PLAGL2 (Zinc finger protein PLAGL2), Homo sapiens [Q9UPG8]

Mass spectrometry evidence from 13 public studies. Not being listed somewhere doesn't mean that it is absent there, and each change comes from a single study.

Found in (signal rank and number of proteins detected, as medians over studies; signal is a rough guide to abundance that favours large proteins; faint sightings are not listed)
NCI-H929 cells; #5600 of 8500 (1 study)
Flp-In T-REx 293 cells; #5600 of 8300 (1 study)

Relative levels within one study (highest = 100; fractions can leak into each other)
haematopoietic and lymphoid cancer cell lines 100, autonomic ganglia cancer cell lines 55, soft tissue cancer cell lines 48, pleura cancer cell lines 22, down to thyroid cancer cells 13
CAL-51 cells 100, HCC1143 cells 65, SUM149PT cells 56, HCC1419 cells 52, down to HCC38 cells 35
P12-ICHIKAWA cells 100, PF-382 cells 82, Kasumi-9 cells 74, MOLT-13 cells 74, down to MHH-CALL-2 cells 35

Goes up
human HEK293 wild-type cells | hypoxia (1% O2, 1 week) vs normoxia (21% O2) | 1.7× (n=3)
human HEK293T cells | MG132 vs DMSO in complete medium | 1.6× (n=4)
human HEK293T cells | MLN4924 vs DMSO in cysteine-free medium | 1.6× (n=4)

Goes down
human A431 epidermoid carcinoma cells | gefitinib (48 h) vs untreated, both with control siRNA | 1.3× (n=3)
human HEK293T cells | chronic heat stress 39 °C for 4 days vs 37 °C, Hsp90α knockout | 1.5× (n=3)

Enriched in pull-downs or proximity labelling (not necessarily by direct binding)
BirA fusion streptavidin pull-downs from human CTV-1 cells | PU.1 ΔQ-BirA vs NLS-BirA | 5.8× (n=3)
anti-HA pull-downs from human cultured cells arrested in mitosis with nocodazole and treated with BI-2536 | PLK1-3HA pull-down vs control pull-down | quantified only in PLK1-3HA (n=6)
anti-FLAG pull-downs from human HEK293T cells | FLAG-SCRIB pull-down vs control pull-down | quantified only in SCRIB bait (n=9)

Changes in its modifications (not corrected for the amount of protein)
S243 phosphorylation (Q9UPG8): human BL-2 Burkitt lymphoma cells | 30 min anti-IgM stimulation vs unstimulated, both with DMSO solvent | 1.6× lower (n=2)
T214 phosphorylation (Q9UPG8): human BL-2 Burkitt lymphoma cells | 30 min anti-IgM stimulation vs unstimulated, both with DMSO solvent | 4.7× lower (n=2)